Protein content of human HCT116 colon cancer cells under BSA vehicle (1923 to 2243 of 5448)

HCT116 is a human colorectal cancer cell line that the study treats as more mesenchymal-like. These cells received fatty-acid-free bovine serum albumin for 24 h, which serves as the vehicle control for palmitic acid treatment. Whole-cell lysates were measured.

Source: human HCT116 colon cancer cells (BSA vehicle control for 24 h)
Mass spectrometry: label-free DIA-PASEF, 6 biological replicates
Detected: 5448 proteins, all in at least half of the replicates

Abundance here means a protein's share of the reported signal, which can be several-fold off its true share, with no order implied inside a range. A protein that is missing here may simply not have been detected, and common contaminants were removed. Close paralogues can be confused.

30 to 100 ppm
AATF [Q9NY61]
ABCB10 [Q9NRK6]
ACACA [Q13085]
ACAD9 [Q9H845]
ACADSB [P45954]
ACAT2 [Q9BWD1]
ACBD3 [Q9H3P7]
ACOT13 [Q9NPJ3]
AIFM2 [Q9BRQ8]
AK3 [Q9UIJ7]
AK4 [P27144]
AK6 [Q9Y3D8]
ALDH2 [P05091]
ALG5 [Q9Y673]
AMPD2 [Q01433]
ARHGAP1 [Q07960]
ARMC1 [Q9NVT9]
ARPC1A [Q92747]
ATAD1 [Q8NBU5]
ATG4B [Q9Y4P1]
ATG7 [O95352]
ATP6V1G1 [O75348]
AURKB [Q96GD4]
BAX [Q07812]
BMS1 [Q14692]
BPNT2 [Q9NX62]
C2CD5 [Q86YS7]
CAST [P20810]
CBX5 [P45973]
CCNB1 [P14635]
CDH1 [P12830]
CDK11B [P21127]
CDK7 [P50613]
CDKAL1 [Q5VV42]
CEP170 [Q5SW79]
CHCHD2P9/CHCHD2 [Q5T1J5]
CHMP2A [O43633]
CHMP3 [Q9Y3E7]
CHMP4B [Q9H444]
CNOT9 [Q92600]
CNP [P09543]
COMT [P21964]
COPS5 [Q92905]
COPS7A [Q9UBW8]
COX15 [Q7KZN9]
COX7A2L [O14548]
CPD [O75976]
CPSF1 [Q10570]
CSK [P41240]
CSTF3 [Q12996]
CTSB [P07858]
CUL2 [Q13617]
CYP51A1 [Q16850]
DAZAP1 [Q96EP5]
DBNL [Q9UJU6]
DCAF1 [Q9Y4B6]
DCUN1D1 [Q96GG9]
DDX39A [O00148]
DDX52 [Q9Y2R4]
DIAPH2 [O60879]
DRAP1 [Q14919]
DUSP12 [Q9UNI6]
ECI2 [O75521]
EIF2B5 [Q13144]
EMC7 [Q9NPA0]
ENOPH1 [Q9UHY7]
EPPK1 [P58107]
EPS15L1 [Q9UBC2]
ERCC6L [Q2NKX8]
ERH [P84090]
ESYT2 [A0FGR8]
EXOSC8 [Q96B26]
FAM83D [Q9H4H8]
FBXO2 [Q9UK22]
FBXO22 [Q8NEZ5]
FECH [P22830]
FKBP15 [Q5T1M5]
FLOT2 [Q14254]
FOXK1 [P85037]
FOXK2 [Q01167]
GALK1 [P51570]
GAMT [Q14353]
GET4 [Q7L5D6]
GGH [Q92820]
GIPC1 [O14908]
GMPPA [Q96IJ6]
GNA13 [Q14344]
GNL1 [P36915]
GNL3L [Q9NVN8]
GOLGA3 [Q08378]
GOLGA5 [Q8TBA6]
GOLM1 [Q8NBJ4]
GOLPH3 [Q9H4A6]
GPATCH4 [Q5T3I0]
GPHN [Q9NQX3]
GPX4 [P36969]
GSDMD [P57764]
GSDME [O60443]
HCFC1 [P51610]
HEXA [P06865]
HEXIM1 [O94992]
HGH1 [Q9BTY7]
HIRIP3 [Q9BW71]
HLA-B [P01889]
HLTF [Q14527]
HSPA14 [Q0VDF9]
HUWE1 [Q7Z6Z7]
KIF2A [O00139]
KLC1 [Q07866]
KLC2 [Q9H0B6]
LARP4B [Q92615]
LAS1L [Q9Y4W2]
LRSAM1 [Q6UWE0]
LSM14A [Q8ND56]
MAGED2 [Q9UNF1]
MAGT1 [Q9H0U3]
MAP1S [Q66K74]
MAPK3 [P27361]
MAPKAPK3 [Q16644]
MBOAT7 [Q96N66]
MED30 [Q96HR3]
MEMO1 [Q9Y316]
METTL3 [Q86U44]
MLST8 [Q9BVC4]
MRPL11 [Q9Y3B7]
MRPL16 [Q9NX20]
MRPL20 [Q9BYC9]
MRPL21 [Q7Z2W9]
MRPL28 [Q13084]
MRPL3 [P09001]
MRPL39 [Q9NYK5]
MRPL9 [Q9BYD2]
MRPS18B [Q9Y676]
MRPS35 [P82673]
MRPS5 [P82675]
MTCH1 [Q9NZJ7]
MTERF3 [Q96E29]
MTOR [P42345]
MYDGF [Q969H8]
MYH14 [Q7Z406]
MYO18A [Q92614]
NAXE [Q8NCW5]
NCAPG [Q9BPX3]
NCAPH [Q15003]
NCBP2 [P52298]
NDRG1 [Q92597]
NDUFA11 [Q86Y39]
NDUFA8 [P51970]
NDUFAF2 [Q8N183]
NDUFB9 [Q9Y6M9]
NDUFC2 [O95298]
NELFB [Q8WX92]
NEMF [O60524]
NIF3L1 [Q9GZT8]
NIT2 [Q9NQR4]
NLE1 [Q9NVX2]
NOL11 [Q9H8H0]
NOL7 [Q9UMY1]
NOSIP [Q9Y314]
NSMCE4A [Q9NXX6]
NT5DC3 [Q86UY8]
NUBP2 [Q9Y5Y2]
NUP37 [Q8NFH4]
NUP43 [Q8NFH3]
NUP54 [Q7Z3B4]
NUP98 [P52948]
OAS3 [Q9Y6K5]
OGDH [Q02218]
OGFOD1 [Q8N543]
OGFR [Q9NZT2]
OXA1L [Q15070]
PAK4 [O96013]
PALS2 [Q9NZW5]
PAPOLA [P51003]
PARVA [Q9NVD7]
PBDC1 [Q9BVG4]
PCID2 [Q5JVF3]
PCK2 [Q16822]
PCLAF [Q15004]
PCYT2 [Q99447]
PDCL [Q13371]
PDXK [O00764]
PEPD [P12955]
PGP [A6NDG6]
PIH1D1 [Q9NWS0]
PIK3R4 [Q99570]
PIP4K2C [Q8TBX8]
PIR [O00625]
PKN2 [Q16513]
PKP3 [Q9Y446]
PLOD1 [Q02809]
POLDIP3 [Q9BY77]
POLR1B [Q9H9Y6]
POLR1E [Q9GZS1]
POLR1G [O15446]
POLR2H [P52434]
POLR2L [P62875]
POP1 [Q99575]
PPIL1 [Q9Y3C6]
PPL [O60437]
PPP1CC [P36873]
PPP2R5E [Q16537]
PPP4C [P60510]
PPP4R3A [Q6IN85]
PPP6R1 [Q9UPN7]
PRDX4 [Q13162]
PRKCD [Q05655]
PSME4 [Q14997]
PTK2 [Q05397]
PTPRE [P23469]
PUM1 [Q14671]
PUS1 [Q9Y606]
PUS7 [Q96PZ0]
RAB12 [Q6IQ22]
RAB5A [P20339]
RABGGTA [Q92696]
RAE1 [P78406]
RANBP3 [Q9H6Z4]
RBM22 [Q9NW64]
RBM27 [Q9P2N5]
RBM28 [Q9NW13]
RBP1 [P09455]
RETSAT [Q6NUM9]
REXO2 [Q9Y3B8]
RFC3 [P40938]
ROCK1 [Q13464]
RPL36AL [Q969Q0]
RPP30 [P78346]
RPRD1A [Q96P16]
RPRD1B [Q9NQG5]
RPS19BP1 [Q86WX3]
RPS6KA1 [Q15418]
RPUSD2 [Q8IZ73]
RRP1 [P56182]
RTCA [O00442]
SAAL1 [Q96ER3]
SACM1L [Q9NTJ5]
SAMD1 [Q6SPF0]
SAP30BP [Q9UHR5]
SAR1B [Q9Y6B6]
SART1 [O43290]
SCAMP1 [O15126]
SCFD1 [Q8WVM8]
SDC1 [P18827]
SEC23A [Q15436]
SETD7 [Q8WTS6]
SF3A2 [Q15428]
SFXN4 [Q6P4A7]
SH3BP1 [Q9Y3L3]
SH3KBP1 [Q96B97]
SHCBP1 [Q8NEM2]
SLC25A13 [Q9UJS0]
SLC38A1 [Q9H2H9]
SLC38A2 [Q96QD8]
SLX9 [Q9NSI2]
SMARCD2 [Q92925]
SMIM20 [Q8N5G0]
SMYD5 [Q6GMV2]
SNX6 [Q9UNH7]
SPAG9 [O60271]
SPCS1 [Q9Y6A9]
SRSF11 [Q05519]
STK26 [Q9P289]
STX7 [O15400]
SYMPK [Q92797]
TAF2 [Q6P1X5]
TAX1BP3 [O14907]
TBC1D15 [Q8TC07]
TBL1XR1 [Q9BZK7]
TBL2 [Q9Y4P3]
TFAM [Q00059]
TFB1M [Q8WVM0]
TGM2 [P21980]
THOC2 [Q8NI27]
THUMPD1 [Q9NXG2]
THYN1 [Q9P016]
TIMM23 [O14925]
TK1 [P04183]
TM9SF2 [Q99805]
TM9SF3 [Q9HD45]
TMA16 [Q96EY4]
TMCO1 [Q9UM00]
TMED4 [Q7Z7H5]
TMOD3 [Q9NYL9]
TPX2 [Q9ULW0]
TRAM1 [Q15629]
TRIP10 [Q15642]
TRMT1 [Q9NXH9]
TRMT112 [Q9UI30]
TRMT5 [Q32P41]
TRMT6 [Q9UJA5]
TWF2 [Q6IBS0]
UBE2C [O00762]
UBE2L3 [P68036]
UBTF [P17480]
UCHL3 [P15374]
UPF3B [Q9BZI7]
UQCRQ [O14949]
URB1 [O60287]
USP3 [Q9Y6I4]
UTP14A [Q9BVJ6]
UTP15 [Q8TED0]
UTP4 [Q969X6]
VAMP7 [P51809]
WASF2 [Q9Y6W5]
WASHC5 [Q12768]
WBP11 [Q9Y2W2]
WDR44 [Q5JSH3]
WDR74 [Q6RFH5]
WDR75 [Q8IWA0]
WDR82 [Q6UXN9]
WRN [Q14191]
WRNIP1 [Q96S55]
XPNPEP1 [Q9NQW7]
XRCC4 [Q13426]
YARS2 [Q9Y2Z4]
ZC3H11A [O75152]
ZCCHC8 [Q6NZY4]
ZMYM4 [Q5VZL5]
ZPR1 [O75312]
ZYX [Q15942]